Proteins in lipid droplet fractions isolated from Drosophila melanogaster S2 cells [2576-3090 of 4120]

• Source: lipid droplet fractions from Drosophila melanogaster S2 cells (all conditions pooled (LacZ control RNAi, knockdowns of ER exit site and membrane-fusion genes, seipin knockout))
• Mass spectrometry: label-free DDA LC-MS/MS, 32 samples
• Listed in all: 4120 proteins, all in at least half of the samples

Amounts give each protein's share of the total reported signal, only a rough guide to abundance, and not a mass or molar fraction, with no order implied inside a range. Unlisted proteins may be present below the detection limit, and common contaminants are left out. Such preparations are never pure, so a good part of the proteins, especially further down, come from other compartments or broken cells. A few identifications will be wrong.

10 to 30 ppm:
gene	description
Acsf2	Medium-chain acyl-CoA ligase ACSF2, mitochondrial
AMPKalpha	EG:132E8.2 protein
ana3	Protein rotatin homolog
anon-WO0172774.52	RH33377p
anon2A5	RE28913p
Arf4	ADP ribosylation factor 4
Arfip	CG17184, isoform A
Argk1	Arginine kinase 1
Arp10	Actin-related protein 10
Atg1	Autophagy-specific gene 1, isoform B
ath	ATP-dependent RNA helicase DHX33
att-ORFA	Alternative testis transcripts open reading frame A, isoform B
Atu	Another transcription unit protein
BcDNA:RE07994	Nucleolar protein 16
BcDNA:RE68569	RE68569p
BcDNA:RH04491	RH04491p
Bckdha	2-oxoisovalerate dehydrogenase subunit alpha
BEST:LD19244	Uncharacterized protein, isoform B
Bet5	Trafficking protein particle complex subunit
Brd8	
cactin	Splicing factor Cactin
Cadps	Calcium-dependent secretion activator
Caf1-180	Chromatin assembly factor 1, p180 subunit
caps	Capricious, isoform A
Cbp20	Nuclear cap-binding protein subunit 2
Ccs	Superoxide dismutase
Ccz1	Vacuolar fusion protein CCZ1 homolog
Cenp-C	Centromeric protein-C, isoform A
CG10057	LD36051p
CG10353-RC	Anoctamin
CG10500	CG30394, isoform A
CG10737-RC	CG10737, isoform O
CG11076-RA	CG11076, isoform A
CG11897	CG11897, isoform A
CG1399	CG1399, isoform C
CG14073	CG14073, isoform B
CG1440-RC	CG1440, isoform A
CG14767	CG14767, isoform B
CG1494	CG1494, isoform B
CG15019	CG15019, isoform A
CG15445-RD	CG15445, isoform A
CG15478	CG15478, isoform A
CG15675	GM01014p
CG15908	CG15908, isoform A
CG1637	CG1637, isoform C
CG16734	CG16734, isoform D
CG1718	CG1718, isoform D
CG17454	CG17454, isoform A
CG17652	CG17652, isoform A
CG18624-RA	CG18624, isoform A
CG2247	CG2247, isoform D
CG2396	FI03455p
CG2698	CG2698, isoform B
CG30389	CG30389, isoform A
CG32581-RA	CG32581, isoform A
CG42456-RA	CG12016, isoform A
CG42672	CG30387, isoform C
CG43783	CG43783, isoform G
CG4975	CG4975, isoform A
CG5537	CG5537, isoform A
CG5746	CG5746, isoform A
CG5989	CG5989, isoform C
CG6650	CG6650, isoform A
CG6664	CG6664, isoform A
CG6729	Nonsense-mediated mRNA decay factor SMG8
CG6928	CG6928, isoform A
CG7470	CG7470, isoform A
CG7668-RA	CG7668, isoform A
CG7840	Polyprenal reductase
CG8054	GH23453p
CG8468	CG8468, isoform A
CG8547	CG8547, isoform C
CG8549	CG8549, isoform A
CG8891	Inosine triphosphate pyrophosphatase
CG9003-RC	CG9003, isoform C
CG9279	CG9279, isoform B
CG9356	CG9356, isoform A
CG9536	CG9536, isoform A
CG9849	PRADC1-like protein
CG9915	CG9915, isoform B
CG9917-RA	CG9917, isoform A
CG9992	CG9992, isoform A
CHIP	
cin-RB	CG42376, isoform A
Clp	Cleavage and polyadenylation specificity factor subunit 4
Cont	Contactin
Coq9	Ubiquinone biosynthesis protein COQ9, mitochondrial
Cpes	Ceramide phosphoethanolamine synthase
Csat	CMP-sialic acid/UDP-galactose transporter
CtBP	C-terminal-binding protein
Ctr1A	Copper transporter 1A, isoform A
ctrip	E3 ubiquitin-protein ligase
CYC4	RING-type E3 ubiquitin transferase
CycK	Cyclin K, isoform A
Cyp6a22	Cytochrome P450 6a22
Cyp6a23	Probable cytochrome P450 6a23
Cyp9c1	Cytochrome P450 9c1
dally	Division abnormally delayed protein
dbe	KRR1 small subunit processome component homolog
DMAP1	DNA methyltransferase 1-associated protein 1
Dmel\CG10809	Ankyrin repeat domain-containing protein 54
Dmel\CG11444	GM14292p
Dmel\CG11710	AT04454p
Dmel\CG11737	RE12402p
Dmel\CG11807	SD03973p
Dmel\CG12010	AAA+ ATPase domain-containing protein
Dmel\CG12608	LD30439p
Dmel\CG13126	RE01590p
Dmel\CG13390	Mitochondrial ribosome-associated GTPase 2
Dmel\CG13671	GH24192p
Dmel\CG13742	Uncharacterized protein, isoform B
Dmel\CG14764	LD39211p
Dmel\CG14883	FI21838p1
Dmel\CG16812	LD36945p
Dmel\CG17002	LD41464p
Dmel\CG18549	UNC93-like protein MFSD11
Dmel\CG31637	LD35051p
Dmel\CG32109	RE60105p
Dmel\CG32708	Activator of basal transcription 1
Dmel\CG3520	FI21439p1
Dmel\CG42239	Uncharacterized protein
Dmel\CG4554	Uncharacterized protein
Dmel\CG5447	Ras modification protein ERF4
Dmel\CG6293	LD30822p
Dmel\CG6984	Enoyl-CoA hydratase domain-containing protein 3, mitochondrial
Dmel\CG7600	Protein FAM91A1
Dnaaf5	Dynein axonemal assembly factor 5
dock	SH2/SH3 adapter protein dreadlocks
dos	Protein daughter of sevenless
Edem2	Edem2, isoform A
EG:65F1.1	CG4293, isoform E
eIF1	Eukaryotic translation initiation factor eIF1
Elp6	Elongator complex protein 6
Elys	Protein ELYS homolog
enok	Enoki mushroom
Fancd2	Fanconi anemia group D2 protein homolog
Fanci	Fanconi anemia group I protein homolog
fat-spondin	Fat-spondin
fidipidine	Fidipidine
FIG4	FIG4 phosphoinositide 5-phosphatase
fray	Frayed, isoform A
fs(1)K10	DNA-binding protein K10
galla-2	MIP18 family protein galla-2
Gdi	GDP dissociation inhibitor, isoform A
Gga	Golgi-localized, gamma-adaptin ear containing, ARF binding protein
Gle1	mRNA export factor Gle1
Glos/Gem4b/Gem4c	Gem-associated protein 4a
GluRS-m	Nondiscriminating glutamyl-tRNA synthetase EARS2, mitochondrial
GPHR	CG8090, isoform B
Grx3	LD40224p
GstE11	Glutathione S transferase E11, isoform A
GstE2	Glutathione S transferase E2
gudu	Armadillo repeat-containing protein gudu
hang	Zinc finger protein hangover
hay	General transcription and DNA repair factor IIH helicase/translocase subunit XPB
HisRS	histidine--tRNA ligase
hpo	Serine/threonine-protein kinase hippo
Hsc70Cb	Hsc70Cb, isoform A
IKKepsilon	FI05319p
Iml1	GATOR complex protein Iml1
IntS4	Integrator complex subunit 4
Irk3	Inwardly rectifying potassium channel 3, isoform B
jagn	Protein jagunal
ksr	AT08303p
l(2)06496	CG9893 protein
l(2)09851	Lethal (2) 09851
l(2)37Cd	Lethal (2) 37Cd
l(3)87Df	Lethal (3) 87Df
LD30049	LD30049p
LD45253	GEO11246p1
Lrpprc2	EG:BACN32G11.3 protein
lt	Vacuolar protein sorting-associated protein 41 homolog
mahe	RNA helicase
mars	Guanylate kinase-associated protein mars
mbc	Myoblast city
Mcm6	DNA replication licensing factor Mcm6
MED1	Mediator of RNA polymerase II transcription subunit 1
MED23	Mediator of RNA polymerase II transcription subunit 23
MFS16	CG10069, isoform A
Mgat1	Alpha1,3-mannose beta1,2-N-acetylglucosaminyltransferase 1
mgr	Prefoldin subunit 3
milt	Trafficking kinesin-binding protein milt
MP1	Melanization protease 1
mRpL22	Large ribosomal subunit protein uL22m
mRpL3	Mitochondrial ribosomal protein L3
mRpL39	Large ribosomal subunit protein mL39
mRpL43	Mitochondrial ribosomal protein L43
mRpL44	Mitochondrial ribosomal protein L44
mRpS11	Mitochondrial ribosomal protein S11
mRpS17	Mitochondrial ribosomal protein S17
mRpS22	GH07821p
mRpS34	Mitochondrial ribosomal protein S34
mRpS7	Small ribosomal subunit protein uS7m
Mtx2	LD33138p
Mulk	Acylglycerol kinase, mitochondrial
mxt	Eukaryotic translation initiation factor 4E-binding protein Mextli
Nazo	Protein Nazo
ND-13A	NADH dehydrogenase [ubiquinone] iron-sulfur protein 6, mitochondrial
ND-B14.5A	NADH dehydrogenase [ubiquinone] 1 alpha subcomplex subunit 7
NDUFA8	CG3683 protein
NdufAF1	Complex I intermediate-associated protein 30, mitochondrial
NdufAF3	NADH dehydrogenase [ubiquinone] 1 alpha subcomplex assembly factor 3
Nelf-A	Negative elongation factor A
Nepl20	Neprilysin-like 20
NO66	Bifunctional lysine-specific demethylase and histidyl-hydroxylase NO66
Noc2	Nucleolar complex protein 2
Nop10	H/ACA ribonucleoprotein complex subunit 3
Not11	CG13567, isoform B
Npc2a	NPC intracellular cholesterol transporter 2 homolog a
Nrd1	FI23714p1
Ocrl	EG:86E4.5 protein
Or42b	Odorant receptor 42b
P5cr-2	CG5840, isoform B
Papst2	Adenosine 3'-phospho 5'-phosphosulfate transporter 2
Parp	Poly [ADP-ribose] polymerase
Pcd	Pterin-4-alpha-carbinolamine dehydratase
Pdpr	FI22513p1
pea	ATP-dependent RNA helicase DHX8
pelo	Protein pelota
peo	Protein pendolino
Pfdn1	GEO07746p1
Pfrx	6-phosphofructo-2-kinase, isoform A
Pgam1	Phosphoglycerate mutase
PGRP-SA	Peptidoglycan-recognition protein SA
Phf5a	PHD finger-like domain-containing protein 5A
PhLP2	Phosducin-like protein 2
pigs	GAS2-like protein pickled eggs
PIP4K	CG17471, isoform A
pnr	GATA-binding factor A
pod1	Coronin
PolA1	DNA polymerase alpha catalytic subunit
Polr1F	RNA polymerase I subunit F
polybromo	Polybromo
ppan	Protein Peter pan
prel	Protein preli-like
Prosalpha2	Proteasome subunit alpha type-2
Prosalpha7	Proteasome subunit alpha type-3
Prosbeta2	Proteasome subunit beta type
Prosbeta5	Proteasome subunit beta type
PSMG1	Proteasome assembly chaperone 1
put	
Q9VXA9	RE04047p
qkr54B	Quaking related 54B, isoform A
r2d2	LD06392p
Raf	Raf homolog serine/threonine-protein kinase Raf
RagC-D	GH16429p
REPTOR	Protein CREBRF homolog
Rheb	GTP-binding protein Rheb homolog
RhoGEF4	RhoGEF4, isoform B
rl	Mitogen-activated protein kinase ERK-A
RNaseZ	Ribonuclease Z, mitochondrial
Rnb	LD33331p
Rnp4F	RNA-binding protein 4F
RPA1	Replication protein A 70 kDa DNA-binding subunit
Rrp45	Exosome complex component RRP45
Rrp47	Nuclear nucleic acid-binding protein C1D
rudhira	Breast carcinoma-amplified sequence 3 homolog
rumi	O-glucosyltransferase rumi
Sap130	Sin3A-associated protein 130, isoform F
Sas-6	Spindle assembly abnormal protein 6 homolog
scaf6	LD21442p
SCAR	Wiskott-Aldrich syndrome protein family member
Sce	E3 ubiquitin-protein ligase RING1
scny	Ubiquitin carboxyl-terminal hydrolase 36
SD09067p	DUF2428 domain-containing protein
Sdc	Syndecan
Set1	Histone-lysine N-methyltransferase SETD1
SF1	Branchpoint-bridging protein
Ski6	FI07225p
slmo	Protein slowmo
SMC6	SD25546p
sni	LD36273p
Snp	3'-5' exonuclease Snipper
snz	FI21262p1
Sou	GH10162p
SP1173	FI19426p1
Sp7	Serine protease 7
spd-2	BcDNA.LD24702
spn-A	DNA repair protein Rad51 homolog
Sptz	Zinc finger FYVE domain-containing protein 26 homolog
srp	Box A-binding factor
Srp9	Signal recognition particle 9 kDa protein
ssp2	LD42058p
sub	Kinesin-like protein subito
Sugb	FI11563p
Svip	Small VCP interacting protein, isoform A
Syn1	Syntrophin-like 1, isoform E
Synd	LD46328p
T3dh	Probable hydroxyacid-oxoacid transhydrogenase, mitochondrial
Tina-1	Troponin C-akin-1 protein
Tl	Protein toll
Tmem126	Transmembrane protein 126
Tnpo-SR	Transportin-3
Tpst	Protein-tyrosine sulfotransferase
TRAM	Translocating chain-associated membrane protein
U2af38	Splicing factor U2af 38 kDa subunit
UGP	LD36265p
Ugt35A1	LD21102p
unk	RING finger protein unkempt
Unr	RNA-binding protein Unr
usp	Protein ultraspiracle
Usp47	Ubiquitin carboxyl-terminal hydrolase 47
Vrp1	GH25793p
vtd	FI11703p
Wdr24	GATOR2 complex protein Wdr24
Wdr37	WD repeat-containing protein 37
Xpd	Excision repair protein ERCC2/XPD
Zir	LD20667p
ZnT49B	CG8632, isoform A

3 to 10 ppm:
gene_name	protein_name
Aats-val	Valyl-tRNA synthetase, isoform A
aph-1	Gamma-secretase subunit Aph-1
Atg16	CG31033, isoform C
Axs	Anoctamin
bdg	Sodium-dependent transporter bedraggled
BicD	Protein bicaudal D
Bre1	E3 ubiquitin-protein ligase Bre1
bs13c01.y1	Mitochondrial fission process protein 1
c-SPH125	Peptidase S1 domain-containing protein
C1GalTA	Glycoprotein-N-acetylgalactosamine 3-beta-galactosyltransferase 1
Cals	Calsyntenin-1
CASK	Peripheral plasma membrane protein CASK
Cdk12	Cyclin-dependent kinase 12
CenG1A	Centaurin-gamma-1A
Cep97	Cep97, isoform B
CG10517	CG33056, isoform A
CG10874-RB	CG10874, isoform B
CG10984	CG10984, isoform A
CG11307	CG11307, isoform C
CG11337-RD	CG11337, isoform C
CG11357	CG11357, isoform A
CG11870-RD	CG11870, isoform D
CG12025	CG12025, isoform A
CG12096	26S proteasome non-ATPase regulatory subunit 5
CG12582	CG12582, isoform A
CG13601	Putative OPA3-like protein CG13603
CG14220-RA	CG14220, isoform A
CG15111-RB	CG15111, isoform A
CG17209	DNA-directed RNA polymerase
CG1827	Putative N(4)-(beta-N-acetylglucosaminyl)-L-asparaginase CG1827
CG2875-RB	CG2875, isoform B
CG3011	Serine hydroxymethyltransferase
CG30381	CG30381, isoform B
CG31342-RB	CG31342, isoform C
CG3168	CG3168, isoform A
CG31731	CG31731, isoform A
CG32281	tRNA (guanine(37)-N(1))-methyltransferase
CG33298	CG33298, isoform A
CG3408	CG3408, isoform A
CG3529	CG3529, isoform C
CG3558	FHIP family protein CG3558
CG3618	CG3618, isoform A
CG3817	RRP15-like protein
CG44774	CG4068, isoform A
CG4709	Zinc finger CCCH-type with G patch domain-containing protein
CG5059	CG5059, isoform C
CG5087	CG5087, isoform B
CG5381	CG5381, isoform D
CG6511	CG6511, isoform A
CG6833	CG6833, isoform A
CG6950-RC	CG6950, isoform A
CG8001	CG8001, isoform B
Cip4	Cip4, isoform J
cmtr2	Cap-specific mRNA (nucleoside-2'-O-)-methyltransferase 2
Csl4	Csl4
cta	Guanine nucleotide-binding protein subunit alpha homolog
dare	NADPH:adrenodoxin oxidoreductase, mitochondrial
Dera	deoxyribose-phosphate aldolase
Det	Deterin
Dic1	BcDNA.GH02431
Dmel\CG11436	LD19190p
Dmel\CG11788	Sister chromatid cohesion protein DCC1
Dmel\CG12325	LD10780p
Dmel\CG1236	Glyoxylate reductase/hydroxypyruvate reductase
Dmel\CG14434	CG14434-PA
Dmel\CG14695	IP09589p
Dmel\CG15717	CG15717-PA
Dmel\CG15877	IP09724p
Dmel\CG16753	LD46404p
Dmel\CG17187	DnaJ homolog subfamily C member 17
Dmel\CG2701	EG:95B7.9 protein
Dmel\CG2926	PHD and RING finger domain-containing protein 1
Dmel\CG32152	Protein arginine N-methyltransferase 6
Dmel\CG3223	GH08043p
Dmel\CG33217	RE15216p
Dmel\CG3342	GH18625p
Dmel\CG3397	GH17980p
Dmel\CG3420	RE40412p
Dmel\CG3652	Protein YIPF
Dmel\CG43402	MIP12608p
Dmel\CG5254	Mitochondrial 2-oxodicarboxylate carrier
Dmel\CG5823	Ubiquitin-conjugating enzyme E2 J2
Dmel\CG7275	DDB1- and CUL4-associated factor 13
Dmel\CG7453	Uncharacterized protein
Dmel\CG7728	LD38375p
Dmel\CG7737	LD46713p
Dmel\CG8064	GH01043p
Dmel\CG8237	LD27256p
Dmel\CG8892	UBX domain-containing protein 7
Dmel\CG9114	LD21606p
Doa	Serine/threonine-protein kinase Doa
drk	Growth factor receptor-bound protein 2
egh	Beta-1,4-mannosyltransferase egh
EMSY	BRCA2-interacting transcriptional repressor EMSY
f-cup	Flyers-cup, isoform E
Fak	Focal adhesion kinase, isoform F
gas	carboxylesterase
Gcn5	histone acetyltransferase
GNBP2	Gram-negative bacteria-binding protein 2
gny	Probable dolichyl pyrophosphate Man9GlcNAc2 alpha-1,3-glucosyltransferase
gw	Protein Gawky
Hel89B	Helicase 89B
HmgD	High mobility group protein D
holn1	CD2 antigen cytoplasmic tail-binding protein 2 homolog
homer	Homer
HP5	Heterochromatin protein 5, isoform B
Ibf2	Insulator binding factor 2
Ino80	Chromatin-remodeling ATPase INO80
IntS14	Integrator complex subunit 14
Ip259	Ribosome biogenesis protein NSA2 homolog
jvl	CG3563, isoform C
l(1)10Bb	Protein BUD31 homolog
l(2)05287	FI12406p
l(3)72Dn	FI05332p
Lamtor4	Ragulator complex protein LAMTOR4 homolog
Lar	Tyrosine-protein phosphatase Lar
lbk	Lambik
LD24471	LD24471p
LSm7	LSm7, isoform A
M1BP	LD30467p
MED11	Mediator of RNA polymerase II transcription subunit 11
MED7	Mediator of RNA polymerase II transcription subunit 7
mEFG1	Elongation factor G, mitochondrial
Men	Malic enzyme
Mettl2	tRNA N(3)-methylcytidine methyltransferase Mettl2
Miga	Mitoguardin
mip130	LD07342p
mip40	LD06557p
Mipp2	Multiple inositol polyphosphate phosphatase 1
Mlf	Myeloid leukemia factor
mnb	Serine/threonine-protein kinase minibrain
Mocs3	Adenylyltransferase and sulfurtransferase MOCS3
mod(mdg4)	Modifier of mdg4
mRpL10	Large ribosomal subunit protein uL10m
mRpL2	Mitochondrial ribosomal protein L2
mRpL20	Large ribosomal subunit protein bL20m
mRpL38	Mitochondrial ribosomal protein L38
mRpL48	Mitochondrial ribosomal protein L48, isoform A
mRpS16	Small ribosomal subunit protein bS16m
mRpS30	GH05406p
mRpS35	LD06441p
mthl2	Probable G-protein coupled receptor Mth-like 2
Mtr3	FI01414p
mTTF	Transcription termination factor, mitochondrial
Mul1	Mitochondrial E3 ubiquitin protein ligase 1
Mvl	Protein Malvolio
ND-AGGG	GEO11417p1
Ndfip	Nedd4 family interacting protein
Nf1	Neurofibromin 1, isoform C
Nhe2	Sodium/hydrogen exchanger
Nmdmc	Bifunctional methylenetetrahydrofolate dehydrogenase/cyclohydrolase, mitochondrial
nop5	Nucleolar protein 58
nsl1	CG4699, isoform F
Ntmt	Alpha N-terminal protein methyltransferase 1
nxf2	Nuclear RNA export factor 2
Oatp74D	Solute carrier organic anion transporter family member 74D
Osbp	Oxysterol-binding protein
osi	Electron transfer flavoprotein regulatory factor 1 homolog
pbl	MIP14634p
pcx	Protein pecanex
PF1	PHD finger protein 12
Pgant2	Polypeptide N-acetylgalactosaminyltransferase 2
PheRS-m	Probable phenylalanine--tRNA ligase, mitochondrial
PhKgamma	phosphorylase kinase
pnt	ETS-like protein pointed
PolI	DNA polymerase iota
Polr2C	DNA-directed RNA polymerase II subunit RPB3
Polr2K	DNA-directed RNA polymerases I, II, and III subunit RPABC4
Prp38	Pre-mRNA-splicing factor 38
Ptp10D	Tyrosine-protein phosphatase 10D
Pym	Partner of Y14 and mago
QIL1	MICOS complex subunit MIC13 homolog QIL1
rasp	Protein-cysteine N-palmitoyltransferase Rasp
Rbbp5	Retinoblastoma-binding protein 5 homolog
Rbm13	Protein MAK16 homolog
rg	Neurobeachin
RhoGDI	Rho GDP-dissociation inhibitor 3
RN-tre	Tre oncogene-related protein
Secp43	tRNA selenocysteine-associated protein 1
simj	LD33361p
Sk2	sphingosine kinase
Sos	Protein son of sevenless
Spc105R	Spc105-related, isoform A
Spf45	Splicing factor 45
Spn42Da	IP16419p
Stam	Jak pathway signal transduction adaptor molecule
Su(z)12	Polycomb protein Su(z)12
SWIP	WASH complex subunit 4
Tace	ADAM 17-like protease
Taf5	Transcription initiation factor TFIID subunit 5
Tbca	Tubulin-specific chaperone A
Tbcd	Tubulin-specific chaperone D
TfIIFbeta	General transcription factor IIF subunit 2
Tim22	Mitochondrial import inner membrane translocase subunit Tim22
Tm1	Tropomyosin-1, isoforms 9A/A/B
Tpr2	Tetratricopeptide repeat protein 2
tsh	Protein teashirt
Tsp42Ea	Tetraspanin
Tsp97E	LD03691p
UbcE2H	Ubiquitin-conjugating enzyme E2 H
Ube3a	HECT-type E3 ubiquitin transferase
Ugt316A1	LD38128p
Vps25	Vacuolar protein-sorting-associated protein 25
Wdr92	IP21091p
wech	Protein wech
ytr	U4/U6.U5 small nuclear ribonucleoprotein 27 kDa protein